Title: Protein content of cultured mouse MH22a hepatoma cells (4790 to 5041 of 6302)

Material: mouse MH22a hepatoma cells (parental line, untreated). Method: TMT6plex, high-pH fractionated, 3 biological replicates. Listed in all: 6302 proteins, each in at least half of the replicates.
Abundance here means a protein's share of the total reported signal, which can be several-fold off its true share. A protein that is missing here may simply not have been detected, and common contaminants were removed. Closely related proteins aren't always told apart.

Ubqln4 (Ubiquilin-4): 29 ppm; Trub1 (Pseudouridylate synthase TRUB1): 29 ppm; Dgkz (Diacylglycerol kinase): 28 ppm; Pvr (Nectin-2): 28 ppm; E9Q7K5 (Protein 0610011F06Rik): 28 ppm; Zc3h8 (Zinc finger CCCH domain-containing protein 8): 28 ppm; Zbtb2 (Protein Zbtb2): 28 ppm; Fbxo7 (F-box only protein 7): 28 ppm; Tubgcp6 (Gamma-tubulin complex component 6): 28 ppm.
Ppp1cc (Serine/threonine-protein phosphatase PP1-gamma catalytic subunit): 28 ppm; Acot11 (Acyl-coenzyme A thioesterase 11): 28 ppm; Pwwp2b (PWWP domain-containing protein 2B): 28 ppm; Xpot (Exportin-T): 28 ppm; Otub2 (Ubiquitin thioesterase OTUB2): 28 ppm; Tsen2 (tRNA-splicing endonuclease subunit Sen2): 28 ppm; Ice2 (Little elongation complex subunit 2): 28 ppm; Lamtor5 (Ragulator complex protein LAMTOR5): 28 ppm; Tatdn1 (Putative deoxyribonuclease TATDN1): 28 ppm.
Spidr (DNA repair-scaffolding protein): 28 ppm; Prkce (Protein kinase C epsilon type): 28 ppm; Slirp (SRA stem-loop-interacting RNA-binding protein, mitochondrial): 28 ppm; Impact (Protein IMPACT): 28 ppm; Suv39h1 (Histone-lysine N-methyltransferase SUV39H1): 28 ppm; Telo2 (Telomere length regulation protein TEL2 homolog): 28 ppm; Tbl1xr1 (F-box-like/WD repeat-containing protein TBL1XR1): 28 ppm; Zfp217 (Protein Zfp217): 28 ppm; Numbl (Numb-like protein): 28 ppm.
Mios (GATOR2 complex protein MIOS): 28 ppm; Uprt (Uracil phosphoribosyltransferase homolog): 28 ppm; Ctdsp1 (Carboxy-terminal domain RNA polymerase II polypeptide A small phosphatase 1): 28 ppm; Ube3d (E3 ubiquitin-protein ligase E3D): 28 ppm; Mbnl1 (Muscleblind-like protein 1): 28 ppm; Nradd (Death domain-containing membrane protein NRADD): 28 ppm; Igbp1 (Immunoglobulin-binding protein 1): 28 ppm; Grpel2 (GrpE protein homolog 2, mitochondrial): 28 ppm; Klhl11 (Kelch-like protein 11): 27 ppm.
Akr1c12 (Aldo-keto reductase a): 27 ppm; Agpat2 (1-acyl-sn-glycerol-3-phosphate acyltransferase): 27 ppm; Mmrn2 (Multimerin-2): 27 ppm; Ngfr (Tumor necrosis factor receptor superfamily member 16): 27 ppm; Nfia (Nuclear factor 1): 27 ppm; Tmem160 (Transmembrane protein 160): 27 ppm; Irak4 (Interleukin-1 receptor-associated kinase 4): 27 ppm; Steep1 (STING ER exit protein): 27 ppm; Q9CQ90 (Uncharacterized protein C9orf85 homolog): 27 ppm.
Cnnm2 (Metal transporter CNNM2): 27 ppm; Tsg101 (Tumor susceptibility gene 101 protein): 27 ppm; Tnfaip2 (Tumor necrosis factor alpha-induced protein 2): 27 ppm; Txndc17 (Thioredoxin domain-containing protein 17): 27 ppm; Dpagt1 (UDP-N-acetylglucosamine--dolichyl-phosphate N-acetylglucosaminephosphotransferase): 27 ppm; Srek1ip1 (Protein SREK1IP1): 27 ppm; Q8BGC1 (UPF0489 protein C5orf22 homolog): 27 ppm; Gpr108 (Protein GPR108): 27 ppm; Wac (WW domain-containing adapter protein with coiled-coil): 27 ppm.
Coq6 (Ubiquinone biosynthesis monooxygenase COQ6, mitochondrial): 27 ppm; Prcp (Lysosomal Pro-X carboxypeptidase): 27 ppm; Fbxl3 (F-box/LRR-repeat protein 3): 27 ppm; Kbtbd8 (Kelch repeat and BTB domain-containing protein 8): 27 ppm; Trpv2 (Transient receptor potential cation channel subfamily V member 2): 27 ppm; Znf574 (Zinc finger protein 574): 27 ppm; Tfcp2 (Alpha-globin transcription factor CP2): 27 ppm; Kcmf1 (E3 ubiquitin-protein ligase KCMF1): 27 ppm; Gorasp1 (Golgi reassembly-stacking protein 1): 27 ppm.
Ndufb6 (NADH dehydrogenase [ubiquinone] 1 beta subcomplex subunit 6): 27 ppm; Sort1 (Sortilin): 27 ppm; Kifc1 (Kinesin-like protein KIFC1): 27 ppm; Cisd3 (CDGSH iron-sulfur domain-containing protein 3, mitochondrial): 27 ppm; Skp1 (MCG3634, isoform CRA_b): 27 ppm; Gfus (GDP-L-fucose synthase): 27 ppm; Rfx1 (MHC class II regulatory factor RFX1): 27 ppm; Atp6v1g1 (ATPase, H+ transporting, lysosomal V1 subunit G1): 27 ppm; Becn1 (Beclin-1): 27 ppm.
Ccdc58 (Coiled-coil domain-containing protein 58): 27 ppm; Rbmx (RNA-binding motif protein, X chromosome): 26 ppm; Sumf2 (Inactive C-alpha-formylglycine-generating enzyme 2): 26 ppm; Ndufaf4 (NADH dehydrogenase [ubiquinone] 1 alpha subcomplex assembly factor 4): 26 ppm; Cic (Protein capicua homolog): 26 ppm; Hira (Protein HIRA): 26 ppm; A0A0A6YXJ7 (Protein Larp1b): 26 ppm; Mapda (N6-Methyl-AMP deaminase): 26 ppm; Plcd1 (1-phosphatidylinositol 4,5-bisphosphate phosphodiesterase delta-1): 26 ppm.
Tinagl1 (Tubulointerstitial nephritis antigen-like): 26 ppm; Nxt2 (NTF2-related export protein 2): 26 ppm; Coq4 (Ubiquinone biosynthesis protein COQ4 homolog, mitochondrial): 26 ppm; Ero1b (ERO1-like protein beta): 26 ppm; Tarbp2 (RISC-loading complex subunit TARBP2): 26 ppm; Ndufs6 (NADH dehydrogenase [ubiquinone] iron-sulfur protein 6, mitochondrial): 26 ppm; Rprd1b (Regulation of nuclear pre-mRNA domain-containing protein 1B): 26 ppm; Trp53rka (non-specific serine/threonine protein kinase): 26 ppm; Taf9 (Transcription initiation factor TFIID subunit 9): 26 ppm.
Dpf2 (Zinc finger protein ubi-d4): 26 ppm; Phykpl (5-phosphohydroxy-L-lysine phospho-lyase): 26 ppm; Shc1 (SHC-transforming protein 1): 26 ppm; Tgfbrap1 (Transforming growth factor-beta receptor-associated protein 1): 26 ppm; Tceal9 (Transcription elongation factor A protein-like 9): 26 ppm; Dtd1 (D-aminoacyl-tRNA deacylase 1): 26 ppm; Gng12 (Guanine nucleotide-binding protein subunit gamma): 26 ppm; Arl6 (ADP-ribosylation factor-like protein 6): 26 ppm; Usp1 (Ubiquitin carboxyl-terminal hydrolase 1): 26 ppm.
Rbm15b (Putative RNA-binding protein 15B): 26 ppm; Gorasp2 (Golgi reassembly stacking protein 2, isoform CRA_d): 26 ppm; Dnajb14 (DnaJ homolog subfamily B member 14): 26 ppm; Plekha2 (Pleckstrin homology domain-containing family A member 2): 26 ppm; Btbd1 (BTB/POZ domain-containing protein 1): 26 ppm; Mad2l1bp (MAD2L1-binding protein): 26 ppm; Tanc1 (Protein TANC1): 26 ppm; Eogt (EGF domain-specific O-linked N-acetylglucosamine transferase): 26 ppm; Dnajc19 (Mitochondrial import inner membrane translocase subunit TIM14): 26 ppm.
Adam15 (Disintegrin and metalloproteinase domain-containing protein 15): 26 ppm; Zbtb20 (Zinc finger and BTB domain-containing protein 20): 26 ppm; Mkrn1 (E3 ubiquitin-protein ligase makorin-1): 26 ppm; Cir1 (Corepressor interacting with RBPJ 1): 26 ppm; Mapkap1 (Target of rapamycin complex 2 subunit MAPKAP1): 26 ppm; Mab21l4 (Protein mab-21-like 4): 26 ppm; Ptp4a2 (Protein tyrosine phosphatase type IVA 2): 26 ppm; Rnf121 (RING finger protein 121): 26 ppm; Fmnl3 (Formin-like protein 3): 26 ppm.
Rab3ip (Rab-3A-interacting protein): 26 ppm; Tox4 (TOX high mobility group box family member 4): 26 ppm; Tomm22 (Mitochondrial import receptor subunit TOM22 homolog): 26 ppm; Tceal5 (Transcription elongation factor A (SII)-like 5): 26 ppm; Oscp1 (Organic solute carrier 1): 26 ppm; Narf (Nuclear prelamin A recognition factor): 26 ppm; Dgkq (Diacylglycerol kinase theta): 25 ppm; Rapgef2 (Rap guanine nucleotide exchange factor 2): 25 ppm; Pla2g15 (Lysosomal phospholipase A and acyltransferase): 25 ppm.
Zfp512b (Protein Zfp512b): 25 ppm; Vps25 (Vacuolar protein-sorting-associated protein 25): 25 ppm; Wdtc1 (WD and tetratricopeptide repeats protein 1): 25 ppm; Wdr54 (WD repeat-containing protein 54): 25 ppm; Tcf7l2 (Transcription factor 7-like 2): 25 ppm; Ehbp1l1 (EH domain-binding protein 1-like protein 1): 25 ppm; Cdc42bpa (Serine/threonine-protein kinase MRCK alpha): 25 ppm; Ntaq1 (Protein N-terminal glutamine amidohydrolase): 25 ppm; Usp42 (Ubiquitin carboxyl-terminal hydrolase 42): 25 ppm.
Fgd3 (FYVE, RhoGEF and PH domain-containing protein 3): 25 ppm; Relb (Transcription factor RelB): 25 ppm; Marcks (Myristoylated alanine-rich C-kinase substrate): 25 ppm; Adam9 (Disintegrin and metalloproteinase domain-containing protein 9): 25 ppm; Endog (Endonuclease G, mitochondrial): 25 ppm; Poll (DNA polymerase lambda): 25 ppm; Foxm1 (Forkhead box protein M1): 25 ppm; Samd4a (Protein Smaug homolog 1): 25 ppm; Ppp2r5c (Serine/threonine-protein phosphatase 2A 56 kDa regulatory subunit gamma isoform): 25 ppm.
Rad51 (DNA repair protein RAD51 homolog 1): 25 ppm; Tmcc1 (Transmembrane and coiled-coil domains protein 1): 25 ppm; Tmem87b (Transmembrane protein 87B): 25 ppm; H1-1 (Histone H1.1): 25 ppm; Arl6ip6 (ADP-ribosylation factor-like protein 6-interacting protein 6): 25 ppm; Apoo (MICOS complex subunit Mic26): 25 ppm; Polr2i (DNA-directed RNA polymerase subunit): 25 ppm; Adat2 (tRNA-specific adenosine deaminase 2): 25 ppm; Acyp1 (Acylphosphatase): 25 ppm.
Cib1 (Calcium and integrin binding 1 (Calmyrin), isoform CRA_a): 25 ppm; Phlda1 (Pleckstrin homology-like domain family A member 1): 25 ppm; Tmem63b (Mechanosensitive cation channel TMEM63B): 25 ppm; Psmg4 (Proteasome assembly chaperone 4): 25 ppm; Dusp3 (Dual-specificity protein phosphatase 3): 25 ppm; Cmbl (Carboxymethylenebutenolidase homolog): 25 ppm; Tapbp (Tapasin): 25 ppm; Nol7 (U3 small nucleolar RNA-associated protein NOL7): 25 ppm; Ppl (Periplakin): 25 ppm.
Gle1 (mRNA export factor GLE1): 25 ppm; Myorg (Myogenesis-regulating glycosidase): 25 ppm; Arl2 (ADP-ribosylation factor-like protein 2): 25 ppm; Uvrag (UV radiation resistance-associated protein): 25 ppm; Smad5 (Mothers against decapentaplegic homolog 5): 25 ppm; Atp2b4 (Plasma membrane calcium-transporting ATPase 4): 25 ppm; Anxa8 (Annexin A8): 25 ppm; Lcmt1 (Protein Lcmt1): 25 ppm; Tead4 (Transcriptional enhancer factor TEF-3): 25 ppm.
Nutf2 (Nuclear transport factor 2): 25 ppm; Ccm2 (Cerebral cavernous malformations protein 2 homolog): 25 ppm; Akt1s1 (Proline-rich AKT1 substrate 1): 25 ppm; Usp45 (Ubiquitin carboxyl-terminal hydrolase 45): 25 ppm; Orc6 (Origin recognition complex subunit 6): 25 ppm; Lin54 (Protein lin-54 homolog): 25 ppm; Tbc1d5 (TBC1 domain family member 5): 25 ppm; Rab22a (RAB22A, member RAS oncogene family, isoform CRA_c): 25 ppm; Rassf2 (Ras association domain-containing protein 2): 25 ppm.
Mcee (Methylmalonyl CoA epimerase, isoform CRA_c): 24 ppm; Ptpn3 (Tyrosine-protein phosphatase non-receptor type 3): 24 ppm; Prpf40b (PRP40 pre-mRNA processing factor 40 homolog B (Yeast)): 24 ppm; Atxn1l (Ataxin-1-like): 24 ppm; Ints9 (Integrator complex subunit 9): 24 ppm; Adgrl2 (Adhesion G protein-coupled receptor L2): 24 ppm; Timm9 (Mitochondrial import inner membrane translocase subunit Tim9): 24 ppm; Mgat1 (Alpha-1,3-mannosyl-glycoprotein 2-beta-N-acetylglucosaminyltransferase): 24 ppm; Rpp14 (Ribonuclease P protein subunit p14): 24 ppm.
Ifi47 (GTP-binding protein): 24 ppm; Zranb3 (DNA annealing helicase and endonuclease ZRANB3): 24 ppm; Ikzf5 (Zinc finger protein Pegasus): 24 ppm; Ctsl (Procathepsin L): 24 ppm; Dpy19l4 (Probable C-mannosyltransferase DPY19L4): 24 ppm; Nsmce4a (MCG1618, isoform CRA_c): 24 ppm; Slc30a1 (Solute carrier family 30 (Zinc transporter), member 1): 24 ppm; Zfp644 (Protein Zfp644): 24 ppm; Zgpat (Zinc finger CCCH-type with G patch domain-containing protein): 24 ppm.
Kpna6 (Importin subunit alpha-7): 24 ppm; Bltp2 (Bridge-like lipid transfer protein family member 2): 24 ppm; Glrx5 (Glutaredoxin-related protein 5, mitochondrial): 24 ppm; Tubgcp4 (Gamma-tubulin complex component): 24 ppm; Man1b1 (Endoplasmic reticulum mannosyl-oligosaccharide 1,2-alpha-mannosidase): 24 ppm; Mcat (Malonyl-CoA-acyl carrier protein transacylase, mitochondrial): 24 ppm; Coa6 (Cytochrome c oxidase assembly factor 6 homolog): 24 ppm; Epcam (Epithelial cell adhesion molecule): 24 ppm; Gmppb (Mannose-1-phosphate guanylyltransferase catalytic subunit beta): 24 ppm.
Vps45 (Vacuolar protein sorting-associated protein 45): 24 ppm; Surf1 (SURF1-like protein): 24 ppm; Nanp (N-acylneuraminate-9-phosphatase): 24 ppm; Mtg1 (Mitochondrial ribosome-associated GTPase 1): 24 ppm; Nfkbib (NF-kappa-B inhibitor beta): 24 ppm; Ccn1 (CCN family member 1): 24 ppm; Coro7 (Coronin-7): 24 ppm; Dnajc24 (DnaJ homolog subfamily C member 24): 24 ppm; Shprh (E3 ubiquitin-protein ligase SHPRH): 24 ppm.
Nr2c2 (Nuclear receptor subfamily 2 group C member 2): 24 ppm; Serhl (Serine hydrolase-like protein): 24 ppm; Hmgn2 (Non-histone chromosomal protein HMG-17): 24 ppm; Taf12 (Transcription initiation factor TFIID subunit 12): 24 ppm; Tmem223 (Transmembrane protein 223): 24 ppm; Sh2b2 (SH2B adapter protein 2): 24 ppm; Dgat1 (O-acyltransferase): 24 ppm; Dyrk1a (Dual-specificity tyrosine-phosphorylation-regulated kinase 1A): 24 ppm; Stx6 (Syntaxin-6): 24 ppm.
Ppp2r5b (Serine/threonine-protein phosphatase 2A 56 kDa regulatory subunit beta isoform): 24 ppm; Tstd2 (Thiosulfate sulfurtransferase/rhodanese-like domain-containing protein 2): 24 ppm; Tom1l1 (TOM1-like protein 1): 24 ppm; Ccdc43 (Coiled-coil domain-containing protein 43): 23 ppm; Slc25a32 (Solute carrier family 25 member 32): 23 ppm; Cdkn2c (Cyclin-dependent kinase 4 inhibitor C): 23 ppm; Nrbf2 (Nuclear receptor-binding factor 2): 23 ppm; Cog6 (Conserved oligomeric Golgi complex subunit 6): 23 ppm; Dnajc17 (DnaJ homolog subfamily C member 17): 23 ppm.
Fam98c (Protein Fam98c): 23 ppm; Mier3 (Mesoderm induction early response protein 3): 23 ppm; Erbb2 (Receptor tyrosine-protein kinase erbB-2): 23 ppm; Cdc34 (Ubiquitin-conjugating enzyme E2 R1): 23 ppm; Sf3b6 (Splicing factor 3B subunit 6): 23 ppm; Erf (ETS domain-containing transcription factor ERF): 23 ppm; Ccdc61 (Centrosomal protein CCDC61): 23 ppm; Thg1l (tRNA(His) guanylyltransferase): 23 ppm; Zdhhc13 (Palmitoyltransferase ZDHHC13): 23 ppm.
Mtcl1 (Microtubule cross-linking factor 1): 23 ppm; Dcxr (Dicarbonyl L-xylulose reductase, isoform CRA_a): 23 ppm; Tbc1d24 (TBC1 domain family member 24): 23 ppm; Micu2 (Calcium uptake protein 2, mitochondrial): 23 ppm; Bcat2 (Branched-chain-amino-acid aminotransferase, mitochondrial): 23 ppm; Apbb1 (Amyloid beta A4 precursor protein-binding family B member 1): 23 ppm; Gadd45gip1 (Large ribosomal subunit protein mL64): 23 ppm; Hexdc (Hexosaminidase D): 23 ppm; Ankrd27 (Ankyrin repeat domain-containing protein 27): 23 ppm.